**Canis lupus AHSA1 (Activator of HSP90 ATPase activity 1) [E2RSU7]**

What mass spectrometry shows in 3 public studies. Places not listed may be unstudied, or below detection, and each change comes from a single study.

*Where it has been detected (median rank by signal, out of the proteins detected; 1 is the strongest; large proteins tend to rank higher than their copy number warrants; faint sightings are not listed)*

- mammary tumor | #670 of 2000 (1 study)
- endothelial colony-forming cells | #1400 of 7200 (1 study)

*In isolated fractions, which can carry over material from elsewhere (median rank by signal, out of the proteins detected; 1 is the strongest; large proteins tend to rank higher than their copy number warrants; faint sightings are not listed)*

- jejunum, mucus | #870 of 3500 (1 study)
- duodenum, mucus | #890 of 3300 (1 study)